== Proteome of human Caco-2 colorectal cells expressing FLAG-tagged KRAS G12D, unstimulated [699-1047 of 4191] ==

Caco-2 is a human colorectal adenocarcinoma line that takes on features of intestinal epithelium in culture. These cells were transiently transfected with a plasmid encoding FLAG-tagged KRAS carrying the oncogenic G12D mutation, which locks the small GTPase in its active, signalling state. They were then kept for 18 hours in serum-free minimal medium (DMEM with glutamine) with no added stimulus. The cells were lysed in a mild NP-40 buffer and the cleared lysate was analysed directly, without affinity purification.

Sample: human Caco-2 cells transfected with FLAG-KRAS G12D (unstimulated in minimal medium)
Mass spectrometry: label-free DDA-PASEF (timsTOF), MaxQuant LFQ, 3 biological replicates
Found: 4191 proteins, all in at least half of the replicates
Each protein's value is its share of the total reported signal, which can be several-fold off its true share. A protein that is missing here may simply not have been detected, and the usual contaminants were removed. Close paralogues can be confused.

gene	accession	description	amount (%)
CDV3	Q9UKY7	Protein CDV3 homolog	0.029
H4C1	P62805	Histone H4	0.029
SDHA	P31040	Succinate dehydrogenase [ubiquinone] flavoprotein subunit, mitochondrial	0.029
LSM2	Q9Y333	U6 snRNA-associated Sm-like protein LSm2	0.029
ERP44	Q9BS26	Endoplasmic reticulum resident protein 44	0.029
PDLIM1	O00151	PDZ and LIM domain protein 1	0.029
STAU1	O95793	Double-stranded RNA-binding protein Staufen homolog 1	0.029
CTNNBL1	Q8WYA6	Beta-catenin-like protein 1	0.029
SF3A1	Q15459	Splicing factor 3A subunit 1	0.028
CAPN2	P17655	Calpain-2 catalytic subunit	0.028
CAMK2D	Q13557	Calcium/calmodulin-dependent protein kinase type II subunit delta	0.028
YTHDF1	Q9BYJ9	YTH domain-containing family protein 1	0.028
HSPBP1	Q9NZL4	Hsp70-binding protein 1	0.028
KHSRP	Q92945	Far upstream element-binding protein 2	0.028
HKDC1	Q2TB90	Hexokinase HKDC1	0.028
DBNL	Q9UJU6	Drebrin-like protein	0.028
DNAJC7	Q99615	DnaJ homolog subfamily C member 7	0.028
POLDIP2	Q9Y2S7	Polymerase delta-interacting protein 2	0.028
SF1	Q15637	Splicing factor 1	0.028
TXNL1	O43396	Thioredoxin-like protein 1	0.028
QPRT	Q15274	Nicotinate-nucleotide pyrophosphorylase [carboxylating]	0.028
ACP1	P24666	Low molecular weight phosphotyrosine protein phosphatase	0.028
RBM39	Q14498	RNA-binding protein 39	0.028
PNPO	Q9NVS9	Pyridoxine-5'-phosphate oxidase	0.028
PSPC1	Q8WXF1	Paraspeckle component 1	0.028
PCMT1	P22061	Protein-L-isoaspartate(D-aspartate) O-methyltransferase	0.028
TSR1	Q2NL82	Pre-rRNA-processing protein TSR1 homolog	0.028
PYCR1	P32322	Pyrroline-5-carboxylate reductase 1, mitochondrial	0.028
HARS1	P12081	Histidine--tRNA ligase, cytoplasmic	0.028
GNPDA1	P46926	Glucosamine-6-phosphate deaminase 1	0.028
PSMD7	P51665	26S proteasome non-ATPase regulatory subunit 7	0.028
AIMP1	Q12904	Aminoacyl tRNA synthase complex-interacting multifunctional protein 1	0.028
RAD18	Q9NS91	E3 ubiquitin-protein ligase RAD18	0.028
TUBA4A	P68366	Tubulin alpha-4A chain	0.028
GSTK1	Q9Y2Q3	Glutathione S-transferase kappa 1	0.028
PSMD12	O00232	26S proteasome non-ATPase regulatory subunit 12	0.027
SF3B6	Q9Y3B4	Splicing factor 3B subunit 6	0.027
NDRG3	Q9UGV2	Protein NDRG3	0.027
SFN	P31947	14-3-3 protein sigma	0.027
BZW1	Q7L1Q6	eIF5-mimic protein 2	0.027
MCM3	P25205	DNA replication licensing factor MCM3	0.027
ASNS	P08243	Asparagine synthetase [glutamine-hydrolyzing]	0.027
RNPEP	Q9H4A4	Aminopeptidase B	0.027
LAD1	O00515	Ladinin-1	0.027
CNN2	Q99439	Calponin-2	0.027
TMED9	Q9BVK6	Transmembrane emp24 domain-containing protein 9	0.027
CTPS1	P17812	CTP synthase 1	0.027
CYB5B	O43169	Cytochrome b5 type B	0.027
GTF2I	P78347	General transcription factor II-I	0.027
HSD17B11	Q8NBQ5	Estradiol 17-beta-dehydrogenase 11	0.027
SRRT	Q9BXP5	Serrate RNA effector molecule homolog	0.027
PSME2	Q9UL46	Proteasome activator complex subunit 2	0.027
SEC22B	O75396	Vesicle-trafficking protein SEC22b	0.027
WARS1	P23381	Tryptophan--tRNA ligase, cytoplasmic	0.027
HADH	Q16836	Hydroxyacyl-coenzyme A dehydrogenase, mitochondrial	0.027
CYP51A1	Q16850	Lanosterol 14-alpha demethylase	0.027
AK4	P27144	Adenylate kinase 4, mitochondrial	0.027
CKAP4	Q07065	Cytoskeleton-associated protein 4	0.027
ARL1	P40616	ADP-ribosylation factor-like protein 1	0.027
NIFK	Q9BYG3	MKI67 FHA domain-interacting nucleolar phosphoprotein	0.027
ECI1	P42126	Enoyl-CoA delta isomerase 1, mitochondrial	0.026
FOXP1	Q9H334	Forkhead box protein P1	0.026
HEXB	P07686	Beta-hexosaminidase subunit beta	0.026
GCN1	Q92616	Stalled ribosome sensor GCN1	0.026
SEC24C	P53992	Protein transport protein Sec24C	0.026
HIBADH	P31937	3-hydroxyisobutyrate dehydrogenase, mitochondrial	0.026
CSNK2A2	P19784	Casein kinase II subunit alpha'	0.026
NASP	P49321	Nuclear autoantigenic sperm protein	0.026
NOMO2/NOMO3	Q5JPE7	BOS complex subunit NOMO2	0.026
SNRPF	P62306	Small nuclear ribonucleoprotein F	0.026
EIF3D	O15371	Eukaryotic translation initiation factor 3 subunit D	0.026
LMNA	P02545	Prelamin-A/C	0.026
SOD2	P04179	Superoxide dismutase [Mn], mitochondrial	0.026
HM13	Q8TCT9	Signal peptide peptidase	0.026
TRIM25	Q14258	E3 ubiquitin/ISG15 ligase TRIM25	0.026
DRG1	Q9Y295	Developmentally-regulated GTP-binding protein 1	0.026
DDX1	Q92499	ATP-dependent RNA helicase DDX1	0.026
DDOST	P39656	Dolichyl-diphosphooligosaccharide--protein glycosyltransferase 48 kDa subunit	0.026
DHX15	O43143	ATP-dependent RNA helicase DHX15	0.026
COG5	Q9UP83	Conserved oligomeric Golgi complex subunit 5	0.026
CBR1	P16152	Carbonyl reductase [NADPH] 1	0.026
NAA15	Q9BXJ9	N-alpha-acetyltransferase 15, NatA auxiliary subunit	0.026
SHMT1	P34896	Serine hydroxymethyltransferase, cytosolic	0.026
TIMM44	O43615	Mitochondrial import inner membrane translocase subunit TIM44	0.026
SNRNP200	O75643	U5 small nuclear ribonucleoprotein 200 kDa helicase	0.026
SRP9	P49458	Signal recognition particle 9 kDa protein	0.026
AAAS	Q9NRG9	Aladin	0.026
HEBP1	Q9NRV9	Heme-binding protein 1	0.026
AAMP	Q13685	Angio-associated migratory cell protein	0.026
APOE	P02649	Apolipoprotein E	0.026
PSMD5	Q16401	26S proteasome non-ATPase regulatory subunit 5	0.026
NMI	Q13287	N-myc-interactor	0.026
IDE	P14735	Insulin-degrading enzyme	0.026
NARS1	O43776	Asparagine--tRNA ligase, cytoplasmic	0.026
RAB18	Q9NP72	Ras-related protein Rab-18	0.026
AAR2	Q9Y312	Protein AAR2 homolog	0.026
GPT2	Q8TD30	Alanine aminotransferase 2	0.026
HEXIM1	O94992	Protein HEXIM1	0.026
EIF3E	P60228	Eukaryotic translation initiation factor 3 subunit E	0.026
EPCAM	P16422	Epithelial cell adhesion molecule	0.026
MVD	P53602	Diphosphomevalonate decarboxylase	0.026
CPSF6	Q16630	Cleavage and polyadenylation specificity factor subunit 6	0.026
CARMIL1	Q5VZK9	F-actin-uncapping protein LRRC16A	0.026
LRPAP1	P30533	Alpha-2-macroglobulin receptor-associated protein	0.025
MAT2A	P31153	S-adenosylmethionine synthase isoform type-2	0.025
PSMD14	O00487	26S proteasome non-ATPase regulatory subunit 14	0.025
KPNA3	O00505	Importin subunit alpha-4	0.025
TMX1	Q9H3N1	Thioredoxin-related transmembrane protein 1	0.025
SRP68	Q9UHB9	Signal recognition particle subunit SRP68	0.025
EXOC4	Q96A65	Exocyst complex component 4	0.025
CT47A1	Q5JQC4	Cancer/testis antigen 47A	0.025
SPR	P35270	Sepiapterin reductase	0.025
BLTP3A	Q6BDS2	Bridge-like lipid transfer protein family member 3A	0.025
DSP	P15924	Desmoplakin	0.025
COPS7A	Q9UBW8	COP9 signalosome complex subunit 7a	0.025
ADK	P55263	Adenosine kinase	0.025
HNRNPA3	P51991	Heterogeneous nuclear ribonucleoprotein A3	0.025
TTLL12	Q14166	Tubulin--tyrosine ligase-like protein 12	0.025
EIF5	P55010	Eukaryotic translation initiation factor 5	0.025
RPL35A	P18077	Large ribosomal subunit protein eL33	0.025
CHD4	Q14839	Chromodomain-helicase-DNA-binding protein 4	0.025
EIF1/EIF1B	P41567	Eukaryotic translation initiation factor 1	0.025
DAZAP1	Q96EP5	DAZ-associated protein 1	0.025
HACD3	Q9P035	Very-long-chain (3R)-3-hydroxyacyl-CoA dehydratase 3	0.025
PRPF8	Q6P2Q9	Pre-mRNA-processing-splicing factor 8	0.024
CFL2	Q9Y281	Cofilin-2	0.024
SRSF1	Q07955	Serine/arginine-rich splicing factor 1	0.024
STK39	Q9UEW8	STE20/SPS1-related proline-alanine-rich protein kinase	0.024
CTNNAL1	Q9UBT7	Alpha-catulin	0.024
EIF2S2	P20042	Eukaryotic translation initiation factor 2 subunit 2	0.024
CALM3/CALM2/CALM1	P0DP25	Calmodulin-3	0.024
PPP2R5D	Q14738	Serine/threonine-protein phosphatase 2A 56 kDa regulatory subunit delta isoform	0.024
S100A11	P31949	Protein S100-A11	0.024
IARS1	P41252	Isoleucine--tRNA ligase, cytoplasmic	0.024
TMA7	Q9Y2S6	Translation machinery-associated protein 7	0.024
DPP4	P27487	Dipeptidyl peptidase 4	0.024
MAP4K5	Q9Y4K4	Mitogen-activated protein kinase kinase kinase kinase 5	0.024
PEBP1	P30086	Phosphatidylethanolamine-binding protein 1	0.024
MEN1	O00255	Menin	0.024
PSMB6	P28072	Proteasome subunit beta type-6	0.024
OSBP	P22059	Oxysterol-binding protein 1	0.024
DUT	P33316	Deoxyuridine 5'-triphosphate nucleotidohydrolase, mitochondrial	0.024
NUP93	Q8N1F7	Nuclear pore complex protein Nup93	0.024
RPRD1B	Q9NQG5	Regulation of nuclear pre-mRNA domain-containing protein 1B	0.024
HDGFL2	Q7Z4V5	Hepatoma-derived growth factor-related protein 2	0.024
PRPF40A	O75400	Pre-mRNA-processing factor 40 homolog A	0.024
ZC3H15	Q8WU90	Zinc finger CCCH domain-containing protein 15	0.024
ITPKC	Q96DU7	Inositol-trisphosphate 3-kinase C	0.024
ALDH1B1	P30837	Aldehyde dehydrogenase X, mitochondrial	0.024
JPT1	Q9UK76	Jupiter microtubule associated homolog 1	0.024
AGMAT	Q9BSE5	Guanidino acid hydrolase, mitochondrial	0.024
POFUT1	Q9H488	GDP-fucose protein O-fucosyltransferase 1	0.024
CYCS	P99999	Cytochrome c	0.024
MAPK1	P28482	Mitogen-activated protein kinase 1	0.024
LRBA	P50851	Lipopolysaccharide-responsive and beige-like anchor protein	0.024
SUPT16H	Q9Y5B9	FACT complex subunit SPT16	0.024
CLIC4	Q9Y696	Chloride intracellular channel protein 4	0.024
RBM46	Q8TBY0	Probable RNA-binding protein 46	0.024
VAPA	Q9P0L0	Vesicle-associated membrane protein-associated protein A	0.023
CSTB	P04080	Cystatin-B	0.023
SARS1	P49591	Serine--tRNA ligase, cytoplasmic	0.023
GAMT	Q14353	Guanidinoacetate N-methyltransferase	0.023
ADSL	P30566	Adenylosuccinate lyase	0.023
PDAP1	Q13442	28 kDa heat- and acid-stable phosphoprotein	0.023
ACOT7	O00154	Cytosolic acyl coenzyme A thioester hydrolase	0.023
FBXO2	Q9UK22	F-box only protein 2	0.023
PRCP	P42785	Lysosomal Pro-X carboxypeptidase	0.023
CGN	Q9P2M7	Cingulin	0.023
GALK1	P51570	Galactokinase	0.023
UBE2K	P61086	Ubiquitin-conjugating enzyme E2 K	0.023
LARS1	Q9P2J5	Leucine--tRNA ligase, cytoplasmic	0.023
AP1M1	Q9BXS5	AP-1 complex subunit mu-1	0.023
UQCRC1	P31930	Cytochrome b-c1 complex subunit 1, mitochondrial	0.023
PPT1	P50897	Palmitoyl-protein thioesterase 1	0.023
QDPR	P09417	Dihydropteridine reductase	0.023
ESD	P10768	S-formylglutathione hydrolase	0.023
ACTR1A	P61163	Alpha-centractin	0.023
PEPD	P12955	Xaa-Pro dipeptidase	0.023
VAMP3	Q15836	Vesicle-associated membrane protein 3	0.023
LSM4	Q9Y4Z0	U6 snRNA-associated Sm-like protein LSm4	0.023
AK6	Q9Y3D8	Adenylate kinase isoenzyme 6	0.023
CTNNB1	P35222	Catenin beta-1	0.023
EFTUD2	Q15029	116 kDa U5 small nuclear ribonucleoprotein component	0.023
PPIL1	Q9Y3C6	Peptidyl-prolyl cis-trans isomerase-like 1	0.023
RPA1	P27694	Replication protein A 70 kDa DNA-binding subunit	0.023
ATP1B3	P54709	Sodium/potassium-transporting ATPase subunit beta-3	0.023
RER1	O15258	Protein RER1	0.023
PSMD8	P48556	26S proteasome non-ATPase regulatory subunit 8	0.023
DNAJB11	Q9UBS4	DnaJ homolog subfamily B member 11	0.023
DYNLL1	P63167	Dynein light chain 1, cytoplasmic	0.022
SRP54	P61011	Signal recognition particle subunit SRP54	0.022
NIPSNAP1	Q9BPW8	Protein NipSnap homolog 1	0.022
IDH3A	P50213	Isocitrate dehydrogenase [NAD] subunit alpha, mitochondrial	0.022
FOCAD	Q5VW36	Focadhesin	0.022
CTNND1	O60716	Catenin delta-1	0.022
XPO5	Q9HAV4	Exportin-5	0.022
MDN1	Q9NU22	Midasin	0.022
DNAJC9	Q8WXX5	DnaJ homolog subfamily C member 9	0.022
NSFL1C	Q9UNZ2	NSFL1 cofactor p47	0.022
NAE1	Q13564	NEDD8-activating enzyme E1 regulatory subunit	0.022
MAP2K2	P36507	Dual specificity mitogen-activated protein kinase kinase 2	0.022
PSME1	Q06323	Proteasome activator complex subunit 1	0.022
HSPB1	P04792	Heat shock protein beta-1	0.022
MYH10	P35580	Myosin-10	0.022
PSMA4	P25789	Proteasome subunit alpha type-4	0.022
PTGR1	Q14914	Prostaglandin reductase 1	0.022
AIFM1	O95831	Apoptosis-inducing factor 1, mitochondrial	0.022
TM9SF4	Q92544	Transmembrane 9 superfamily member 4	0.022
PREX1	Q8TCU6	Phosphatidylinositol 3,4,5-trisphosphate-dependent Rac exchanger 1 protein	0.022
UPF1	Q92900	Regulator of nonsense transcripts 1	0.022
DNAJB6	O75190	DnaJ homolog subfamily B member 6	0.022
ATXN2L	Q8WWM7	Ataxin-2-like protein	0.022
AGPS	O00116	Alkyldihydroxyacetonephosphate synthase, peroxisomal	0.022
PGRMC1	O00264	Membrane-associated progesterone receptor component 1	0.022
RCC1	P18754	Regulator of chromosome condensation	0.022
BRD8	Q9H0E9	Bromodomain-containing protein 8	0.022
RCN1	Q15293	Reticulocalbin-1	0.022
CARM1	Q86X55	Histone-arginine methyltransferase CARM1	0.022
SCRN1	Q12765	Secernin-1	0.021
ADH5	P11766	Alcohol dehydrogenase class-3	0.021
PAFAH1B2	P68402	Platelet-activating factor acetylhydrolase IB subunit alpha2	0.021
SNRPB2	P08579	U2 small nuclear ribonucleoprotein B''	0.021
CLINT1	Q14677	Clathrin interactor 1	0.021
SKP1	P63208	S-phase kinase-associated protein 1	0.021
ERH	P84090	Enhancer of rudimentary homolog	0.021
EIF3H	O15372	Eukaryotic translation initiation factor 3 subunit H	0.021
CDK6	Q00534	Cyclin-dependent kinase 6	0.021
HNRNPA0	Q13151	Heterogeneous nuclear ribonucleoprotein A0	0.021
CD2AP	Q9Y5K6	CD2-associated protein	0.021
TPP2	P29144	Tripeptidyl-peptidase 2	0.021
HINT1	P49773	Adenosine 5'-monophosphoramidase HINT1	0.021
BLVRB	P30043	Flavin reductase (NADPH)	0.021
CTSC	P53634	Dipeptidyl peptidase 1	0.021
PKP3	Q9Y446	Plakophilin-3	0.021
PDLIM5	Q96HC4	PDZ and LIM domain protein 5	0.021
RAB2A	P61019	Ras-related protein Rab-2A	0.021
UBE2C	O00762	Ubiquitin-conjugating enzyme E2 C	0.021
U2AF1	Q01081	Splicing factor U2AF 35 kDa subunit	0.021
SNX6	Q9UNH7	Sorting nexin-6	0.021
LRRC47	Q8N1G4	Leucine-rich repeat-containing protein 47	0.021
COG3	Q96JB2	Conserved oligomeric Golgi complex subunit 3	0.021
SAR1A	Q9NR31	Small COPII coat GTPase SAR1A	0.021
PDXDC1	Q6P996	Pyridoxal-dependent decarboxylase domain-containing protein 1	0.021
VAT1	Q99536	Synaptic vesicle membrane protein VAT-1 homolog	0.021
CD81	P60033	CD81 antigen	0.021
VPS4A	Q9UN37	Vacuolar protein sorting-associated protein 4A	0.021
UGGT1	Q9NYU2	UDP-glucose:glycoprotein glucosyltransferase 1	0.021
RAD50	Q92878	DNA repair protein RAD50	0.021
FN1	P02751	Fibronectin	0.021
WDR77	Q9BQA1	Methylosome protein WDR77	0.021
EIF2A	Q9BY44	Eukaryotic translation initiation factor 2A	0.021
RAB21	Q9UL25	Ras-related protein Rab-21	0.021
SNRPD2	P62316	Small nuclear ribonucleoprotein Sm D2	0.021
RDH11	Q8TC12	Retinol dehydrogenase 11	0.021
SUPV3L1	Q8IYB8	ATP-dependent RNA helicase SUPV3L1, mitochondrial	0.021
DNM1L	O00429	Dynamin-1-like protein	0.021
HNRNPR	O43390	Heterogeneous nuclear ribonucleoprotein R	0.021
APMAP	Q9HDC9	Adipocyte plasma membrane-associated protein	0.021
DIAPH1	O60610	Protein diaphanous homolog 1	0.021
H2BC18/H2BC9/H2BC12/…	Q5QNW6	Histone H2B type 2-F	0.021
PPP6R3	Q5H9R7	Serine/threonine-protein phosphatase 6 regulatory subunit 3	0.021
SNX2	O60749	Sorting nexin-2	0.021
PRXL2A	Q9BRX8	Peroxiredoxin-like 2A	0.021
CDC73	Q6P1J9	Parafibromin	0.02
ELAVL1	Q15717	ELAV-like protein 1	0.02
TBCB	Q99426	Tubulin-folding cofactor B	0.02
UBE2Z	Q9H832	Ubiquitin-conjugating enzyme E2 Z	0.02
LRP2	P98164	Low-density lipoprotein receptor-related protein 2	0.02
STMN1	P16949	Stathmin	0.02
ACACA	Q13085	Acetyl-CoA carboxylase 1	0.02
LONP1	P36776	Lon protease homolog, mitochondrial	0.02
SNX5	Q9Y5X3	Sorting nexin-5	0.02
STT3A	P46977	Dolichyl-diphosphooligosaccharide--protein glycosyltransferase subunit STT3A	0.02
VASP	P50552	Vasodilator-stimulated phosphoprotein	0.02
NMT1	P30419	Glycylpeptide N-tetradecanoyltransferase 1	0.02
COMT	P21964	Catechol O-methyltransferase	0.02
PPME1	Q9Y570	Protein phosphatase methylesterase 1	0.02
PREPL	Q4J6C6	Prolyl endopeptidase-like	0.02
DDX46	Q7L014	Probable ATP-dependent RNA helicase DDX46	0.02
TPM2	P07951	Tropomyosin beta chain	0.02
DCXR	Q7Z4W1	L-xylulose reductase	0.02
SRPK1	Q96SB4	SRSF protein kinase 1	0.02
WDR82	Q6UXN9	WD repeat-containing protein 82	0.02
WDR70	Q9NW82	WD repeat-containing protein 70	0.02
PGRMC2	O15173	Membrane-associated progesterone receptor component 2	0.02
PAPSS1	O43252	Bifunctional 3'-phosphoadenosine 5'-phosphosulfate synthase 1	0.02
LMAN2	Q12907	Vesicular integral-membrane protein VIP36	0.02
TPR	P12270	Nucleoprotein TPR	0.02
TBRG4	Q969Z0	FAST kinase domain-containing protein 4	0.02
LAP3	P28838	Cytosol aminopeptidase	0.02
TBC1D4	O60343	TBC1 domain family member 4	0.02
DDAH2	O95865	Putative hydrolase DDAH2	0.02
UBE4A	Q14139	Ubiquitin conjugation factor E4 A	0.02
TES	Q9UGI8	Testin	0.02
EMG1	Q92979	Ribosomal RNA small subunit methyltransferase NEP1	0.02
ITPR3	Q14573	Inositol 1,4,5-trisphosphate-gated calcium channel ITPR3	0.02
HDAC1	Q13547	Histone deacetylase 1	0.02
GEMIN5	Q8TEQ6	Gem-associated protein 5	0.02
SART1	O43290	U4/U6.U5 tri-snRNP-associated protein 1	0.02
CALD1	Q05682	Caldesmon	0.02
KDELR1	P24390	ER lumen protein-retaining receptor 1	0.02
GSTA2/GSTA1	P09210	Glutathione S-transferase A2	0.02
GSS	P48637	Glutathione synthetase	0.02
AUP1	Q9Y679	Lipid droplet-regulating VLDL assembly factor AUP1	0.019
ZNF207	O43670	BUB3-interacting and GLEBS motif-containing protein ZNF207	0.019
DIS3	Q9Y2L1	Exosome complex exonuclease RRP44	0.019
CKAP5	Q14008	Cytoskeleton-associated protein 5	0.019
RBM14	Q96PK6	RNA-binding protein 14	0.019
CUL4A	Q13619	Cullin-4A	0.019
DDX18	Q9NVP1	ATP-dependent RNA helicase DDX18	0.019
DUSP3	P51452	Dual specificity protein phosphatase 3	0.019
ABHD10	Q9NUJ1	Palmitoyl-protein thioesterase ABHD10, mitochondrial	0.019
ENOPH1	Q9UHY7	Enolase-phosphatase E1	0.019
YARS2	Q9Y2Z4	Tyrosine--tRNA ligase, mitochondrial	0.019
ACSL4	O60488	Long-chain-fatty-acid--CoA ligase 4	0.019
ISOC1	Q96CN7	Isochorismatase domain-containing protein 1	0.019
OSBPL3	Q9H4L5	Oxysterol-binding protein-related protein 3	0.019
CALU	O43852	Calumenin	0.019
H1-5	P16401	Histone H1.5	0.019
NCLN	Q969V3	BOS complex subunit NCLN	0.019
HIBCH	Q6NVY1	3-hydroxyisobutyryl-CoA hydrolase, mitochondrial	0.019
ACADVL	P49748	Very long-chain specific acyl-CoA dehydrogenase, mitochondrial	0.019
UBA3	Q8TBC4	NEDD8-activating enzyme E1 catalytic subunit	0.019
CNDP2	Q96KP4	Cytosolic non-specific dipeptidase	0.019
SRM	P19623	Spermidine synthase	0.019
GRPEL1	Q9HAV7	GrpE protein homolog 1, mitochondrial	0.019
POR	P16435	NADPH--cytochrome P450 reductase	0.019
DYNC1I2	Q13409	Cytoplasmic dynein 1 intermediate chain 2	0.019
MGST2	Q99735	Microsomal glutathione S-transferase 2	0.019
NOP58	Q9Y2X3	Nucleolar protein 58	0.019
NIPSNAP2	O75323	Protein NipSnap homolog 2	0.019
PPP5C	P53041	Serine/threonine-protein phosphatase 5	0.019
EIF2B2	P49770	Translation initiation factor eIF2B subunit beta	0.019
CHMP5	Q9NZZ3	Charged multivesicular body protein 5	0.019
DLAT	P10515	Dihydrolipoyllysine-residue acetyltransferase component of pyruvate dehydrogenase complex, mitochondrial	0.019
NOLC1	Q14978	Nucleolar and coiled-body phosphoprotein 1	0.019
SMC2	O95347	Structural maintenance of chromosomes protein 2	0.019
MSH6	P52701	DNA mismatch repair protein Msh6	0.019
SLC39A14	Q15043	Metal cation symporter ZIP14	0.018
POLD2	P49005	DNA polymerase delta subunit 2	0.018
HMCES	Q96FZ2	Abasic site processing protein HMCES	0.018
BCAT1	P54687	Branched-chain-amino-acid aminotransferase, cytosolic	0.018
NADK2	Q4G0N4	NAD kinase 2, mitochondrial	0.018
RTRAF	Q9Y224	RNA transcription, translation and transport factor protein	0.018
GALE	Q14376	UDP-glucose 4-epimerase	0.018
SLC7A5	Q01650	Large neutral amino acids transporter small subunit 1	0.018
TM9SF2	Q99805	Transmembrane 9 superfamily member 2	0.018
SGPL1	O95470	Sphingosine-1-phosphate lyase 1	0.018
ABCF2	Q9UG63	ATP-binding cassette sub-family F member 2	0.018